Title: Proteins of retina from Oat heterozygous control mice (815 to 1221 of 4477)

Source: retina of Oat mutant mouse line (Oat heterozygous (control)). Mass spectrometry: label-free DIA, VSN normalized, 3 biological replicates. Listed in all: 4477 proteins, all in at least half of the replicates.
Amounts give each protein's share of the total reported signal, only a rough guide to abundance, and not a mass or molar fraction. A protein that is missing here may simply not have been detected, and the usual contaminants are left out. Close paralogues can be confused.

815. Rps28  160 ppm
816. Faim  160 ppm
817. Slc38a3  160 ppm
818. Mgarp  160 ppm
819. Aqp4  160 ppm
820. Lancl1  160 ppm
821. Sf3b1  160 ppm
822. Txnl1  160 ppm
823. Dbn1  160 ppm
824. Aco1  160 ppm
825. Ctnna1  160 ppm
826. Gpx4  160 ppm
827. Rbbp4  160 ppm
828. Eif2s3x  160 ppm
829. Kars1  160 ppm
830. Tubb6  160 ppm
831. Iars1  160 ppm
832. Rpl26  160 ppm
833. Scamp1  160 ppm
834. Eif5a  160 ppm
835. Actr1a  160 ppm
836. Impg2  160 ppm
837. Acaca  160 ppm
838. Ndufb8  160 ppm
839. Pdcd6ip  160 ppm
840. Eif4b  160 ppm
841. Copb1  150 ppm
842. Ap2s1  150 ppm
843. Sf3b2  150 ppm
844. Prkar1a  150 ppm
845. Ranbp1  150 ppm
846. Elob  150 ppm
847. Vsnl1  150 ppm
848. Uggt1  150 ppm
849. Tpm1  150 ppm
850. Hars1  150 ppm
851. Sncg  150 ppm
852. Hnrnpll  150 ppm
853. Bsn  150 ppm
854. Ube2d3  150 ppm
855. Lman1  150 ppm
856. Cox6c  150 ppm
857. Arrb1  150 ppm
858. Psma5  150 ppm
859. Fdps  150 ppm
860. Mpst  150 ppm
861. Top1  150 ppm
862. Usp7  150 ppm
863. Dlg4  150 ppm
864. Fbll1  150 ppm
865. Atp2a1  150 ppm
866. Tom1l2  150 ppm
867. Slc4a10  150 ppm
868. Chd4  150 ppm
869. Stt3b  150 ppm
870. Dynlrb1  150 ppm
871. Iars2  150 ppm
872. Fam162a  150 ppm
873. Hkdc1  150 ppm
874. Rpl13a  150 ppm
875. Psmd11  150 ppm
876. Huwe1  150 ppm
877. Rdh8  150 ppm
878. Sart3  150 ppm
879. Acaa1a  150 ppm
880. Psmd6  140 ppm
881. Mtpn  140 ppm
882. Ddx46  140 ppm
883. Padi2  140 ppm
884. Upf1  140 ppm
885. Eps15l1  140 ppm
886. Sgta  140 ppm
887. Ptges3  140 ppm
888. Smc1a  140 ppm
889. Blmh  140 ppm
890. Nipsnap1  140 ppm
891. Arpc1a  140 ppm
892. Kyat1  140 ppm
893. Rcn1  140 ppm
894. Praf2  140 ppm
895. Lgalsl  140 ppm
896. Kpna2  140 ppm
897. Cops8  140 ppm
898. Hpcal1  140 ppm
899. Ndufc2  140 ppm
900. Pycr3  140 ppm
901. Luc7l3  140 ppm
902. Bbs2  140 ppm
903. Diras2  140 ppm
904. Hspa1l  140 ppm
905. Cplx4  140 ppm
906. Rpl8  140 ppm
907. Slc17a7  140 ppm
908. Ndufs4  140 ppm
909. Aldh1a7  140 ppm
910. Hsd17b13  140 ppm
911. Rps11  140 ppm
912. Ddx6  140 ppm
913. Pnp  140 ppm
914. Rpl9  130 ppm
915. Cdipt  130 ppm
916. Abhd10  130 ppm
917. Fus  130 ppm
918. Gucy1b1  130 ppm
919. Afg3l2  130 ppm
920. Lonp1  130 ppm
921. C2cd2l  130 ppm
922. Rph3a  130 ppm
923. Rpl5  130 ppm
924. Rars1  130 ppm
925. Fth1  130 ppm
926. Adprs  130 ppm
927. Maoa  130 ppm
928. Gna14  130 ppm
929. Alyref  130 ppm
930. Psmd12  130 ppm
931. Pcmtd2  130 ppm
932. Arpc2  130 ppm
933. Dnaja2  130 ppm
934. Nop56  130 ppm
935. Trnt1  130 ppm
936. Madd  130 ppm
937. Slc24a1  130 ppm
938. Ide  130 ppm
939. Kif5b  130 ppm
940. Idh3g  130 ppm
941. Hnrnpul1  130 ppm
942. Tpd52l2  130 ppm
943. Oplah  130 ppm
944. Lyar  130 ppm
945. Rab5a  130 ppm
946. Rbm8a  130 ppm
947. Farsa  130 ppm
948. Snx3  130 ppm
949. Bbs7  130 ppm
950. Clasp2  130 ppm
951. Bpnt1  130 ppm
952. Cap1  130 ppm
953. Msn  130 ppm
954. Acad8  130 ppm
955. Cpsf6  130 ppm
956. Kif2a  130 ppm
957. Adsl  130 ppm
958. Tpm4  130 ppm
959. Kif21b  130 ppm
960. Cacybp  130 ppm
961. Pcp4  130 ppm
962. Cops5  130 ppm
963. Cygb  130 ppm
964. Tmed10  130 ppm
965. Vwa8  130 ppm
966. Cttn  130 ppm
967. Timm44  130 ppm
968. Hsd17b12  120 ppm
969. Psmd13  120 ppm
970. Mta2  120 ppm
971. Srsf7  120 ppm
972. Hyou1  120 ppm
973. Ap3d1  120 ppm
974. Glyr1  120 ppm
975. Atp4a  120 ppm
976. Ggps1  120 ppm
977. Cdc37  120 ppm
978. Eif2s2  120 ppm
979. Rpl10a  120 ppm
980. Dazap1  120 ppm
981. Btaf1  120 ppm
982. Spag7  120 ppm
983. Dhdh  120 ppm
984. Msi1  120 ppm
985. Cox7c  120 ppm
986. Mat2a  120 ppm
987. Tpm3-rs7  120 ppm
988. Lsm3  120 ppm
989. Acadvl  120 ppm
990. Mapk3  120 ppm
991. Myg1  120 ppm
992. Pak2  120 ppm
993. Psmc6  120 ppm
994. Numa1  120 ppm
995. Ipo5  120 ppm
996. Crk  120 ppm
997. Syn2  120 ppm
998. Yme1l1  120 ppm
999. Fkbp8  120 ppm
1000. Hnrnph3  120 ppm
1001. Tagln3  120 ppm
1002. Plec  120 ppm
1003. Pitpna  120 ppm
1004. Ina  120 ppm
1005. Hlcs  120 ppm
1006. Wdr7  120 ppm
1007. Alad  120 ppm
1008. Puf60  120 ppm
1009. Psmc4  120 ppm
1010. Pde6c  120 ppm
1011. Oxct1  120 ppm
1012. Eif3b  120 ppm
1013. Usp9x  120 ppm
1014. Ube2m  120 ppm
1015. Psmd14  120 ppm
1016. Hnrnph1  110 ppm
1017. Ppp1cc  110 ppm
1018. Smarca4  110 ppm
1019. Gatd3  110 ppm
1020. Ybx1  110 ppm
1021. Ppp3cb  110 ppm
1022. Hsd17b10  110 ppm
1023. Rab3c  110 ppm
1024. Rps12  110 ppm
1025. Aldh3a2  110 ppm
1026. Nefl  110 ppm
1027. Ppp2r5e  110 ppm
1028. Prpf19  110 ppm
1029. Emc1  110 ppm
1030. Ptpn11  110 ppm
1031. Cnn3  110 ppm
1032. Ddx3x  110 ppm
1033. Apoa1  110 ppm
1034. Vapa  110 ppm
1035. Guca1b  110 ppm
1036. Dad1  110 ppm
1037. Caskin1  110 ppm
1038. Cep170b  110 ppm
1039. Rcc1  110 ppm
1040. Thrap3  110 ppm
1041. Uqcrq  110 ppm
1042. Dnajc6  110 ppm
1043. Cox6b1  110 ppm
1044. Septin3  110 ppm
1045. Htatsf1  110 ppm
1046. Rbbp9  110 ppm
1047. Srprb  110 ppm
1048. Gprin1  110 ppm
1049. Ago2  110 ppm
1050. Snx12  110 ppm
1051. Fyco1  110 ppm
1052. Parp4  110 ppm
1053. Rnpep  110 ppm
1054. Actr1b  110 ppm
1055. Top2b  110 ppm
1056. Cops2  110 ppm
1057. Hsdl1  110 ppm
1058. Dctn4  110 ppm
1059. Rab21  110 ppm
1060. Dpp3  110 ppm
1061. Trappc3  110 ppm
1062. Dlg1  110 ppm
1063. Cyrib  110 ppm
1064. Fbxo2  110 ppm
1065. Cds1  110 ppm
1066. Hsd17b4  110 ppm
1067. Ttyh1  110 ppm
1068. Cryz  110 ppm
1069. Coro1c  110 ppm
1070. Cds2  110 ppm
1071. Sacm1l  110 ppm
1072. Mybbp1a  110 ppm
1073. RO60  100 ppm
1074. Ctbp1  100 ppm
1075. Phyhipl  100 ppm
1076. Rsl1d1  100 ppm
1077. Hibch  100 ppm
1078. Cyb5r1  100 ppm
1079. Hagh  100 ppm
1080. Paics  100 ppm
1081. Pals2  100 ppm
1082. Thumpd1  100 ppm
1083. Por  100 ppm
1084. Mien1  100 ppm
1085. Sec31a  100 ppm
1086. Rala  100 ppm
1087. Abcb6  100 ppm
1088. Cltb  100 ppm
1089. Rac1  100 ppm
1090. Ncam2  100 ppm
1091. Pdap1  100 ppm
1092. Ftl1  100 ppm
1093. Efhd2  100 ppm
1094. Nit2  100 ppm
1095. Scp2  100 ppm
1096. Arl6ip5  100 ppm
1097. Tubb2b  100 ppm
1098. Smarcc2  100 ppm
1099. Sdhc  100 ppm
1100. Dclk1  100 ppm
1101. Cnpy2  100 ppm
1102. Nedd8  100 ppm
1103. Pacs1  100 ppm
1104. Nxnl1  100 ppm
1105. Nme3  100 ppm
1106. Dnajc9  100 ppm
1107. Rab5c  100 ppm
1108. Cdc42ep4  100 ppm
1109. Inpp1  99 ppm
1110. Rps21  99 ppm
1111. Nipsnap2  99 ppm
1112. Atad3a  99 ppm
1113. Cab39  99 ppm
1114. Eif3l  99 ppm
1115. Gsto1  99 ppm
1116. Appl1  99 ppm
1117. Nae1  99 ppm
1118. Kif21a  99 ppm
1119. Tsnax  98 ppm
1120. Psmb7  98 ppm
1121. Txnrd1  98 ppm
1122. Actn1  98 ppm
1123. Fis1  98 ppm
1124. Prmt1  98 ppm
1125. Gpx1  98 ppm
1126. Sf1  97 ppm
1127. Sf3a1  97 ppm
1128. Srrt  97 ppm
1129. Slc1a2  97 ppm
1130. Msra  97 ppm
1131. Rheb  97 ppm
1132. Akr1e2  97 ppm
1133. Lypla1  97 ppm
1134. Opn1sw  97 ppm
1135. Rbm25  97 ppm
1136. Mcu  96 ppm
1137. Cops7a  96 ppm
1138. Ptma  96 ppm
1139. Acsl3  96 ppm
1140. Endod1  96 ppm
1141. Gng7  95 ppm
1142. Cops6  95 ppm
1143. Ddx19a  95 ppm
1144. Gpm6b  95 ppm
1145. Septin11  94 ppm
1146. Ndufa12  94 ppm
1147. Lman2  94 ppm
1148. Pgrmc2  94 ppm
1149. Ube3a  94 ppm
1150. Ehd3  94 ppm
1151. Arl1  94 ppm
1152. Ndufa6  94 ppm
1153. Prkaca  94 ppm
1154. Sec24c  93 ppm
1155. Pgp  93 ppm
1156. Ncald  93 ppm
1157. Cyp2d22  93 ppm
1158. Ube2l3  93 ppm
1159. Rab6b  93 ppm
1160. Snrpd2  93 ppm
1161. Pls3  93 ppm
1162. Sgip1  93 ppm
1163. Cdc42  92 ppm
1164. Ckap5  92 ppm
1165. Mtatp8  92 ppm
1166. Prom1  92 ppm
1167. Gucy2f  92 ppm
1168. Ube2i  92 ppm
1169. Hsbp1  92 ppm
1170. Snap47  91 ppm
1171. Akr7a2  91 ppm
1172. Ndufb7  91 ppm
1173. Gmfb  91 ppm
1174. Comt  91 ppm
1175. Adk  91 ppm
1176. Hcn1  91 ppm
1177. Rpl35a  91 ppm
1178. Cdk5  91 ppm
1179. Pi4ka  90 ppm
1180. Ivd  90 ppm
1181. Smarca5  90 ppm
1182. Sae1  90 ppm
1183. Sec23ip  90 ppm
1184. Ktn1  90 ppm
1185. Usp14  90 ppm
1186. Iqsec3  90 ppm
1187. Tfg  90 ppm
1188. Ampd2  90 ppm
1189. Eif3f  90 ppm
1190. Ncbp1  89 ppm
1191. Rgs6  89 ppm
1192. Rpl10  89 ppm
1193. Bin1  89 ppm
1194. Psmd8  89 ppm
1195. Snrpa1  89 ppm
1196. Ndrg1  89 ppm
1197. Aarsd1  89 ppm
1198. Aip  88 ppm
1199. Cdh2  88 ppm
1200. Clic1  88 ppm
1201. Arcn1  88 ppm
1202. Arf6  88 ppm
1203. Myo18a  88 ppm
1204. Sf3a3  88 ppm
1205. Septin2  88 ppm
1206. Tsg101  88 ppm
1207. Add2  87 ppm
1208. Ahnak2  87 ppm
1209. Shmt2  87 ppm
1210. Asah1  87 ppm
1211. Arl6  87 ppm
1212. Stoml2  86 ppm
1213. Uchl3  86 ppm
1214. Ppp1ca  86 ppm
1215. Hgs  86 ppm
1216. Tpd52  86 ppm
1217. Gfus  86 ppm
1218. Ola1  86 ppm
1219. Plxnb2  85 ppm
1220. Psmb4  85 ppm
1221. Uqcrh  85 ppm